EMB1441 (Gb|AAF56406.1) in Arabidopsis thaliana

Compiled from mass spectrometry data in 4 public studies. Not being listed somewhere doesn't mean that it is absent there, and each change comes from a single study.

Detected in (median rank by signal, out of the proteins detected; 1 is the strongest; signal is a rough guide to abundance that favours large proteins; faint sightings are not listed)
- seed  #2600 of 7800 (1 study)
- whole plant  #7000 of 10000 (1 study)

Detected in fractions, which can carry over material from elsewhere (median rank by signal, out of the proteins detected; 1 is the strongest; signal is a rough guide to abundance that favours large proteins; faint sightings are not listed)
- seed, monosomes  #1900 of 6300 (1 study)

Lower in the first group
- imbibed (48 h) vs after-ripened seeds, monosomal fraction — seeds of Arabidopsis thaliana accession Cvi-0 — 2.5-fold (n=3)
- Cvi-0 vs Col-0, imbibed seeds, monosomal fraction — seeds of Arabidopsis thaliana accession Cvi-0 vs seeds of Arabidopsis thaliana accession Col-0 — 2.9-fold (n=3)

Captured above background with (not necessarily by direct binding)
- YFP-RH3 pull-down vs untransformed control, Pst DC3000 hrcC- inoculated — anti-GFP pull-downs from leaves of adult Arabidopsis thaliana plants inoculated with Pseudomonas syringae pv. tomato DC3000 hrcC- — quantified only in RH3 hrcC- (n=3)
- YFP-RH3 pull-down vs untransformed control, Pst DC3000 (HopZ1a) inoculated — anti-GFP pull-downs from leaves of adult Arabidopsis thaliana plants inoculated with Pseudomonas syringae pv. tomato DC3000 (HopZ1a) — quantified only in RH3 HopZ1a (n=3)